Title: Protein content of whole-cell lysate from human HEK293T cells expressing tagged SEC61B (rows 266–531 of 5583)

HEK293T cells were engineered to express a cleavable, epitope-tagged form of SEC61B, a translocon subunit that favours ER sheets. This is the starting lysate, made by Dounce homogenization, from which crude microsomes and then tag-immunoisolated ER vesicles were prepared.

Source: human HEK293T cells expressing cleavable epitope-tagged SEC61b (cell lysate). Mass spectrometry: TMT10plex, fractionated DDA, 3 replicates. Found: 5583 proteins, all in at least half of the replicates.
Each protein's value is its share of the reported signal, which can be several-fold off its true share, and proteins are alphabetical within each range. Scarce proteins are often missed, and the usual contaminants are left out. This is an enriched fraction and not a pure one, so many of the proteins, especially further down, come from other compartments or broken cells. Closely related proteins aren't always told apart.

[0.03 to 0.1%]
gene name	protein id	description	annotated in
AARS1	P49588	Alanine--tRNA ligase, cytoplasmic	cytoplasm and nucleus
ACADM	P11310	Medium-chain specific acyl-CoA dehydrogenase, mitochondrial	mitochondrion
ACIN1	Q9UKV3	Apoptotic chromatin condensation inducer in the nucleus	nucleus and nucleoplasm
ACO2	Q99798	Aconitate hydratase, mitochondrial	mitochondrion
ACTN1	P12814	Alpha-actinin-1	cytoplasm and cytoskeleton
ADAR	P55265	Double-stranded RNA-specific adenosine deaminase	cytoplasm and nucleus
ADK	P55263	Adenosine kinase	nucleus and cytoplasm
AIFM1	O95831	Apoptosis-inducing factor 1, mitochondrial	mitochondrion and cytoplasm
AKAP12	Q02952	A-kinase anchor protein 12	cytoplasm and cell cortex
ALDH18A1	P54886	Delta-1-pyrroline-5-carboxylate synthase	mitochondrion
ALDH1B1	P30837	Aldehyde dehydrogenase X, mitochondrial	mitochondrion
ANP32A	P39687	Acidic leucine-rich nuclear phosphoprotein 32 family member A	nucleus and cytoplasm
APEX1	P27695	DNA repair nuclease/redox regulator APEX1	nucleus and nucleolus
ARCN1	P48444	Coatomer subunit delta	cytoplasm and Golgi
ARF5	P84085	ADP-ribosylation factor 5	Golgi and cytoplasm
ATIC	P31939	Bifunctional purine biosynthesis protein ATIC	cytoplasm and cytosol
ATP1A3	P13637	Sodium/potassium-transporting ATPase subunit alpha-3	cell membrane
ATP2A2	P16615	Sarcoplasmic/endoplasmic reticulum calcium ATPase 2	endoplasmic reticulum and sarcoplasmic reticulum membrane
ATP5PB	P24539	ATP synthase peripheral stalk subunit b, mitochondrial	mitochondrion
ATP5PO	P48047	ATP synthase peripheral stalk subunit OSCP, mitochondrial	mitochondrion
ATP6V1A	P38606	V-type proton ATPase catalytic subunit A	cytoplasm and cytosol
BCLAF1	Q9NYF8	Bcl-2-associated transcription factor 1	cytoplasm and nucleus
CACYBP	Q9HB71	Calcyclin-binding protein	nucleus and cytoplasm
CAD	P27708	Multifunctional protein CAD	cytoplasm and nucleus
CAPRIN1	Q14444	Caprin-1	cytoplasm and cytoplasmic ribonucleoprotein granule
CAPZB	P47756	F-actin-capping protein subunit beta	cytoplasm and cytoskeleton
CBX1	P83916	Chromobox protein homolog 1	nucleus
CCAR1	Q8IX12	Cell division cycle and apoptosis regulator protein 1	cytoplasm and perinuclear region
CCDC88A	Q3V6T2	Girdin	cell membrane and cytoplasm
CCT6A	P40227	T-complex protein 1 subunit zeta	cytoplasm
CDC5L	Q99459	Cell division cycle 5-like protein	nucleus and cytoplasm
CDK1	P06493	Cyclin-dependent kinase 1	nucleus and cytoplasm
CDK2	P24941	Cyclin-dependent kinase 2	cytoplasm and cytoskeleton
CHAF1A	Q13111	Chromatin assembly factor 1 subunit A	nucleus
CHD4	Q14839	Chromodomain-helicase-DNA-binding protein 4	nucleus and cytoplasm
CKAP4	Q07065	Cytoskeleton-associated protein 4	endoplasmic reticulum and cell membrane
CKAP5	Q14008	Cytoskeleton-associated protein 5	cytoplasm and cytoskeleton
CKB	P12277	Creatine kinase B-type	cytoplasm and cytosol
CKMT1A	P12532	Creatine kinase U-type, mitochondrial	mitochondrion
CLPB	Q9H078	Mitochondrial disaggregase	mitochondrion
COPA	P53621	Coatomer subunit alpha	cytoplasm and Golgi
COPB2	P35606	Coatomer subunit beta'	cytoplasm and cytosol
CS	O75390	Citrate synthase, mitochondrial	mitochondrion
CTPS1	P17812	CTP synthase 1	cytoplasm and cytosol
CUL4B	Q13620	Cullin-4B	cytoplasm and nucleus
CYB5R3	P00387	NADH-cytochrome b5 reductase 3	endoplasmic reticulum and mitochondrion
DBN1	Q16643	Drebrin	cytoplasm and cell projection
DDT	P30046	D-dopachrome decarboxylase	cytoplasm
DDX1	Q92499	ATP-dependent RNA helicase DDX1	nucleus and cytoplasm
DDX18	Q9NVP1	ATP-dependent RNA helicase DDX18	nucleus and nucleolus
DDX27	Q96GQ7	Probable ATP-dependent RNA helicase DDX27	nucleus and nucleolus
DDX39A	O00148	ATP-dependent RNA helicase DDX39A	nucleus and cytoplasm
DDX39B	Q13838	Spliceosome RNA helicase DDX39B	nucleus and cytoplasm
DHX15	O43143	ATP-dependent RNA helicase DHX15	nucleus and nucleolus
DHX30	Q7L2E3	ATP-dependent RNA helicase DHX30	cytoplasm and mitochondrion
DIAPH1	O60610	Protein diaphanous homolog 1	cell membrane and cell projection
DKC1	O60832	H/ACA ribonucleoprotein complex subunit DKC1	nucleus and nucleolus
DLD	P09622	Dihydrolipoyl dehydrogenase, mitochondrial	mitochondrion and nucleus
DNAJC8	O75937	DnaJ homolog subfamily C member 8	nucleus
DSP	P15924	Desmoplakin	cell junction and desmosome
ECHS1	P30084	Enoyl-CoA hydratase, mitochondrial	mitochondrion
EFTUD2	Q15029	116 kDa U5 small nuclear ribonucleoprotein component	nucleus
EIF3C	Q99613	Eukaryotic translation initiation factor 3 subunit C	cytoplasm
EIF3F	O00303	Eukaryotic translation initiation factor 3 subunit F	cytoplasm
EIF3G	O75821	Eukaryotic translation initiation factor 3 subunit G	cytoplasm and nucleus
EIF3I	Q13347	Eukaryotic translation initiation factor 3 subunit I	cytoplasm
EIF3L	Q9Y262	Eukaryotic translation initiation factor 3 subunit L	cytoplasm
EIF4B	P23588	Eukaryotic translation initiation factor 4B	
EIF4G3	O43432	Eukaryotic translation initiation factor 4 gamma 3	
EIF4H	Q15056	Eukaryotic translation initiation factor 4H	cytoplasm and perinuclear region
EIF5A	P63241	Eukaryotic translation initiation factor 5A-1	cytoplasm and nucleus
EIF5B	O60841	Eukaryotic translation initiation factor 5B	cytoplasm
ETFB	P38117	Electron transfer flavoprotein subunit beta	mitochondrion
EXOSC10	Q01780	Exosome complex component 10	cytoplasm and nucleus
FARSA	Q9Y285	Phenylalanine--tRNA ligase alpha subunit	cytoplasm
FBL	P22087	rRNA 2'-O-methyltransferase fibrillarin	nucleus and nucleolus
FH	P07954	Fumarate hydratase, mitochondrial	mitochondrion and cytoplasm
FKBP1A	P62942	Peptidyl-prolyl cis-trans isomerase FKBP1A	cytoplasm and cytosol
FLNB	O75369	Filamin-B	cytoplasm and cell cortex
FMR1	Q06787	Fragile X messenger ribonucleoprotein 1	cytoplasm and cytoplasmic ribonucleoprotein granule
FXR1	P51114	RNA-binding protein FXR1	cytoplasm and cytoplasmic ribonucleoprotein granule
G3BP2	Q9UN86	Ras GTPase-activating protein-binding protein 2	cytoplasm and stress granule
G6PD	P11413	Glucose-6-phosphate 1-dehydrogenase	cytoplasm and cytosol
GART	P22102	Trifunctional purine biosynthetic protein adenosine-3	
GATD3B	A0A0B4J2D5	Putative glutamine amidotransferase-like class 1 domain-containing protein 3B, mitochondrial	
GCN1	Q92616	Stalled ribosome sensor GCN1	cytoplasm
GDI2	P50395	Rab GDP dissociation inhibitor beta	cytoplasm and membrane
GLUD2	P49448	Glutamate dehydrogenase 2, mitochondrial	mitochondrion
GNG12	Q9UBI6	Guanine nucleotide-binding protein G(I)/G(S)/G(O) subunit gamma-12	cell membrane
GOLGB1	Q14789	Golgin subfamily B member 1	Golgi
GRPEL1	Q9HAV7	GrpE protein homolog 1, mitochondrial	mitochondrion
GTPBP4	Q9BZE4	GTP-binding protein 4	nucleus and nucleolus
H1-0	P07305	Histone H1.0	nucleus and chromosome
H2BC20P	Q6DN03	Putative histone H2B type 2-C	nucleus and chromosome
HADHB	P55084	Trifunctional enzyme subunit beta, mitochondrial	mitochondrion and endoplasmic reticulum
HARS1	P12081	Histidine--tRNA ligase, cytoplasmic	cytoplasm
HDAC1	Q13547	Histone deacetylase 1	nucleus
HDGFL2	Q7Z4V5	Hepatoma-derived growth factor-related protein 2	nucleus and cytoplasm
HEATR1	Q9H583	HEAT repeat-containing protein 1	nucleus and nucleolus
HNRNPCL1	O60812	Heterogeneous nuclear ribonucleoprotein C-like 1	nucleus
HNRNPDL	O14979	Heterogeneous nuclear ribonucleoprotein D-like	nucleus and cytoplasm
HNRNPL	P14866	Heterogeneous nuclear ribonucleoprotein L	nucleus and nucleoplasm
HNRNPR	O43390	Heterogeneous nuclear ribonucleoprotein R	nucleus and microsome
HSD17B4	P51659	Peroxisomal multifunctional enzyme type 2	peroxisome
HSDL2	Q6YN16	Hydroxysteroid dehydrogenase-like protein 2	peroxisome and mitochondrion
HSPA4L	O95757	Heat shock 70 kDa protein 4L	cytoplasm and nucleus
HTATSF1	O43719	17S U2 SnRNP complex component HTATSF1	nucleus and chromosome
HUWE1	Q7Z6Z7	E3 ubiquitin-protein ligase HUWE1	cytoplasm and nucleus
IARS2	Q9NSE4	Isoleucine--tRNA ligase, mitochondrial	mitochondrion
IGF2R	P11717	Cation-independent mannose-6-phosphate receptor	Golgi and endosome membrane
ILF2	Q12905	Interleukin enhancer-binding factor 2	nucleus and nucleolus
IMPDH2	P12268	Inosine-5'-monophosphate dehydrogenase 2	cytoplasm and nucleus
IQGAP1	P46940	Ras GTPase-activating-like protein IQGAP1	cell membrane and nucleus
IRS4	O14654	Insulin receptor substrate 4	cell membrane
KARS1	Q15046	Lysine--tRNA ligase	cytoplasm and cytosol
KHDRBS1	Q07666	KH domain-containing, RNA-binding, signal transduction-associated protein 1	nucleus and cytoplasm
KHSRP	Q92945	Far upstream element-binding protein 2	nucleus and cytoplasm
KIF11	P52732	Kinesin-like protein KIF11	cytoplasm and cytoskeleton
KIF5B	P33176	Kinesin-1 heavy chain	cytoplasm and cytoskeleton
KPNA2	P52292	Importin subunit alpha-1	cytoplasm and nucleus
KRT8	P05787	Keratin, type II cytoskeletal 8	cytoplasm and nucleus
LAMA5	O15230	Laminin subunit alpha-5	secreted and extracellular space
LARP1	Q6PKG0	La-related protein 1	cytoplasm and cytoplasmic granule
LARS1	Q9P2J5	Leucine--tRNA ligase, cytoplasmic	cytoplasm
LBR	Q14739	Delta(14)-sterol reductase LBR	nucleus and endoplasmic reticulum
LMNA	P02545	Prelamin-A/C	nucleus and nucleoplasm
LONP1	P36776	Lon protease homolog, mitochondrial	mitochondrion
LTA4H	P09960	Leukotriene A-4 hydrolase	cytoplasm
LUC7L	Q9NQ29	Putative RNA-binding protein Luc7-like 1	
LUC7L3	O95232	Luc7-like protein 3	nucleus
MACROH2A1	O75367	Core histone macro-H2A.1	nucleus and chromosome
MAGOH	P61326	Protein mago nashi homolog	nucleus and cytoplasm
MCM5	P33992	DNA replication licensing factor MCM5	nucleus and chromosome
MCM6	Q14566	DNA replication licensing factor MCM6	nucleus and chromosome
MCM7	P33993	DNA replication licensing factor MCM7	nucleus and chromosome
MFAP1	P55081	Microfibrillar-associated protein 1	nucleus
MT-CO2	P00403	Cytochrome c oxidase subunit 2	mitochondrion
MTA2	O94776	Metastasis-associated protein MTA2	nucleus
MTHFD2	P13995	Bifunctional methylenetetrahydrofolate dehydrogenase/cyclohydrolase, mitochondrial	mitochondrion
MTREX	P42285	Exosome RNA helicase MTR4	nucleus and nucleoplasm
MYH14	Q7Z406	Myosin-14	
MYO1B	O43795	Unconventional myosin-Ib	
NAA15	Q9BXJ9	N-alpha-acetyltransferase 15, NatA auxiliary subunit	cytoplasm and nucleus
NAT10	Q9H0A0	RNA cytidine acetyltransferase	nucleus and nucleolus
NCBP1	Q09161	Nuclear cap-binding protein subunit 1	nucleus and cytoplasm
NKRF	O15226	NF-kappa-B-repressing factor	nucleus and nucleolus
NNT	Q13423	NAD(P) transhydrogenase, mitochondrial	mitochondrion
NOC3L	Q8WTT2	Nucleolar complex protein 3 homolog	nucleus and nucleolus
NOMO1	Q15155	BOS complex subunit NOMO1	endoplasmic reticulum
NOMO3	P69849	BOS complex subunit NOMO3	endoplasmic reticulum
NOP14	P78316	Nucleolar protein 14	nucleus and nucleolus
NOP56	O00567	Nucleolar protein 56	nucleus and nucleolus
NPEPPS	P55786	Puromycin-sensitive aminopeptidase	cytoplasm and cytosol
NSF	P46459	Vesicle-fusing ATPase	cytoplasm
NUCB1	Q02818	Nucleobindin-1	Golgi and cytoplasm
NUDC	Q9Y266	Nuclear migration protein nudC	cytoplasm and cytoskeleton
NUMA1	Q14980	Nuclear mitotic apparatus protein 1	nucleus and nucleoplasm
NUP205	Q92621	Nuclear pore complex protein Nup205	nucleus and nuclear pore complex
NUP93	Q8N1F7	Nuclear pore complex protein Nup93	nucleus and nuclear pore complex
OAT	P04181	Ornithine aminotransferase, mitochondrial	mitochondrion
OLA1	Q9NTK5	Obg-like ATPase 1	cytoplasm and nucleus
PA2G4	Q9UQ80	Proliferation-associated protein 2G4	cytoplasm and nucleus
PABPC1	P11940	Polyadenylate-binding protein 1	cytoplasm and stress granule
PABPN1	Q86U42	Polyadenylate-binding protein 2	nucleus and cytoplasm
PAICS	P22234	Bifunctional phosphoribosylaminoimidazole carboxylase/phosphoribosylaminoimidazole succinocarboxamide synthetase	
PARK7	Q99497	Parkinson disease protein 7	cell membrane and cytoplasm
PCM1	Q15154	Pericentriolar material 1 protein	cytoplasm and cytoskeleton
PDCD11	Q14690	Protein RRP5 homolog	nucleus and nucleolus
PDCD6IP	Q8WUM4	Programmed cell death 6-interacting protein	cytoplasm and cytosol
PDHA1	P08559	Pyruvate dehydrogenase E1 component subunit alpha, somatic form, mitochondrial	mitochondrion
PDIA6	Q15084	Protein disulfide-isomerase A6	endoplasmic reticulum and cell membrane
PGAM1	P18669	Phosphoglycerate mutase 1	
PNN	Q9H307	Pinin	nucleus and cell junction
POLR2A	P24928	DNA-directed RNA polymerase II subunit RPB1	nucleus and cytoplasm
PPIF	P30405	Peptidyl-prolyl cis-trans isomerase F, mitochondrial	mitochondrion
PPP2R1A	P30153	Serine/threonine-protein phosphatase 2A 65 kDa regulatory subunit A alpha isoform	cytoplasm and nucleus
PRDX3	P30048	Thioredoxin-dependent peroxide reductase, mitochondrial	mitochondrion and cytoplasm
PRDX6	P30041	Peroxiredoxin-6	cytoplasm and lysosome
PRKAR2A	P13861	cAMP-dependent protein kinase type II-alpha regulatory subunit	cytoplasm and cell membrane
PRPF6	O94906	Pre-mRNA-processing factor 6	nucleus and nucleoplasm
PRRC2C	Q9Y520	Protein PRRC2C	cytoplasm and stress granule
PSMB7	Q99436	Proteasome subunit beta type-7	cytoplasm and nucleus
PSMC1	P62191	26S proteasome regulatory subunit 4	cytoplasm and nucleus
PSMC3	P17980	26S proteasome regulatory subunit 6A	cytoplasm and nucleus
PSMD3	O43242	26S proteasome non-ATPase regulatory subunit 3	
PTBP1	P26599	Polypyrimidine tract-binding protein 1	nucleus
PTBP2	Q9UKA9	Polypyrimidine tract-binding protein 2	nucleus
PTPN11	Q06124	Tyrosine-protein phosphatase non-receptor type 11	cytoplasm and nucleus
PUF60	Q9UHX1	Poly(U)-binding-splicing factor PUF60	nucleus
RAB10	P61026	Ras-related protein Rab-10	cytoplasmic vesicle membrane and Golgi
RAB11A	P62491	Ras-related protein Rab-11A	cell membrane and endosome membrane
RAB11B	Q15907	Ras-related protein Rab-11B	recycling endosome membrane and cytoplasmic vesicle
RAB35	Q15286	Ras-related protein Rab-35	cell membrane and membrane
RALY	Q9UKM9	RNA-binding protein Raly	nucleus
RANBP2	P49792	E3 SUMO-protein ligase RanBP2	nucleus and nuclear pore complex
RANGAP1	P46060	Ran GTPase-activating protein 1	cytoplasm and nucleus
RBBP7	Q16576	Histone-binding protein RBBP7	nucleus
RBM14	Q96PK6	RNA-binding protein 14	nucleus and nucleolus
RBM25	P49756	RNA-binding protein 25	nucleus and cytoplasm
RBM34	P42696	RNA-binding protein 34	nucleus and nucleolus
RCC1	P18754	Regulator of chromosome condensation	nucleus and chromosome
RCC2	Q9P258	Protein RCC2	nucleus and nucleolus
REEP5_bait	REEP5_bait		
RIF1	Q5UIP0	Telomere-associated protein RIF1	nucleus and chromosome
RPA1	P27694	Replication protein A 70 kDa DNA-binding subunit	nucleus and pml body
RPL10A	P62906	Large ribosomal subunit protein uL1	cytoplasm
RPL13A	P40429	Large ribosomal subunit protein uL13	cytoplasm
RPL17	P18621	Large ribosomal subunit protein uL22	cytoplasm
RPL18	Q07020	Large ribosomal subunit protein eL18	cytoplasm and cytosol
RPL23A	P62750	Large ribosomal subunit protein uL23	cytoplasm and nucleus
RPL26L1	Q9UNX3	Ribosomal protein uL24-like	
RPL31	P62899	Large ribosomal subunit protein eL31	cytoplasm
RPL35	P42766	Large ribosomal subunit protein uL29	cytoplasm
RPL36AL	Q969Q0	Ribosomal protein eL42-like	cytoplasm
RPL7A	P62424	Large ribosomal subunit protein eL8	cytoplasm
RPN2	P04844	Dolichyl-diphosphooligosaccharide--protein glycosyltransferase subunit 2	endoplasmic reticulum
RPS11	P62280	Small ribosomal subunit protein uS17	cytoplasm and nucleus
RPS23	P62266	Small ribosomal subunit protein uS12	cytoplasm and cytosol
RPS27A	P62979	Ubiquitin-ribosomal protein eS31 fusion protein	cytoplasm and nucleus
RPS5	P46782	Small ribosomal subunit protein uS7	cytoplasm and nucleus
RSL1D1	O76021	Ribosomal L1 domain-containing protein 1	nucleus and nucleolus
RUVBL1	Q9Y265	RuvB-like 1	nucleus and nucleoplasm
RUVBL2	Q9Y230	RuvB-like 2	nucleus and nucleoplasm
SAFB2	Q14151	Scaffold attachment factor B2	cytoplasm and nucleus
SAP18	O00422	Histone deacetylase complex subunit SAP18	nucleus and cytoplasm
SDHA	P31040	Succinate dehydrogenase [ubiquinone] flavoprotein subunit, mitochondrial	mitochondrion
SERBP1	Q8NC51	SERPINE1 mRNA-binding protein 1	cytoplasm and nucleus
SF3A1	Q15459	Splicing factor 3A subunit 1	nucleus
SLC25A3	Q00325	Solute carrier family 25 member 3	mitochondrion
SLK	Q9H2G2	STE20-like serine/threonine-protein kinase	cytoplasm
SMC2	O95347	Structural maintenance of chromosomes protein 2	nucleus and cytoplasm
SMC4	Q9NTJ3	Structural maintenance of chromosomes protein 4	nucleus and cytoplasm
SNRNP70	P08621	U1 small nuclear ribonucleoprotein 70 kDa	nucleus and nucleoplasm
SNRPA	P09012	U1 small nuclear ribonucleoprotein A	nucleus
SNRPB2	P08579	U2 small nuclear ribonucleoprotein B''	nucleus
SPAG9	O60271	C-Jun-amino-terminal kinase-interacting protein 4	cytoplasm and perinuclear region
SPECC1	Q5M775	Cytospin-B	nucleus and membrane
SRP68	Q9UHB9	Signal recognition particle subunit SRP68	cytoplasm and nucleus
SRRT	Q9BXP5	Serrate RNA effector molecule homolog	nucleus and nucleoplasm
SRSF4	Q08170	Serine/arginine-rich splicing factor 4	nucleus
SSB	P05455	Lupus La protein	nucleus
SSBP1	Q04837	Single-stranded DNA-binding protein, mitochondrial	mitochondrion
ST13	P50502	Hsc70-interacting protein	cytoplasm
STT3A	P46977	Dolichyl-diphosphooligosaccharide--protein glycosyltransferase subunit STT3A	endoplasmic reticulum
SYNCRIP	O60506	Heterogeneous nuclear ribonucleoprotein Q	cytoplasm and microsome
TALDO1	P37837	Transaldolase	nucleus and cytoplasm
TCOF1	Q13428	Treacle protein	nucleus and nucleolus
TFRC	P02786	Transferrin receptor protein 1	cell membrane and melanosome
TMX1	Q9H3N1	Thioredoxin-related transmembrane protein 1	endoplasmic reticulum and mitochondrion
TNPO1	Q92973	Transportin-1	cytoplasm and nucleus
TOMM70	O94826	Mitochondrial import receptor subunit TOM70	mitochondrion
TPT1	P13693	Translationally-controlled tumor protein	cytoplasm
TUBB6	Q9BUF5	Tubulin beta-6 chain	cytoplasm and cytoskeleton
UBTF	P17480	Nucleolar transcription factor 1	nucleus and nucleolus
UGGT1	Q9NYU2	UDP-glucose:glycoprotein glucosyltransferase 1	endoplasmic reticulum
UPF1	Q92900	Regulator of nonsense transcripts 1	cytoplasm and p-body
UQCRC1	P31930	Cytochrome b-c1 complex subunit 1, mitochondrial	mitochondrion
UQCRFS1	P47985	Cytochrome b-c1 complex subunit Rieske, mitochondrial	mitochondrion
UTP4	Q969X6	U3 small nucleolar RNA-associated protein 4 homolog	nucleus and nucleolus
VCL	P18206	Vinculin	cell membrane and cell junction
VDAC2	P45880	Non-selective voltage-gated ion channel VDAC2	mitochondrion and membrane
VDAC3	Q9Y277	Non-selective voltage-gated ion channel VDAC3	mitochondrion and membrane
YARS1	P54577	Tyrosine--tRNA ligase, cytoplasmic	cytoplasm and nucleus
YWHAB	P31946	14-3-3 protein beta/alpha	cytoplasm and melanosome
YWHAQ	P27348	14-3-3 protein theta	cytoplasm
ZSCAN22	P10073	Zinc finger and SCAN domain-containing protein 22	nucleus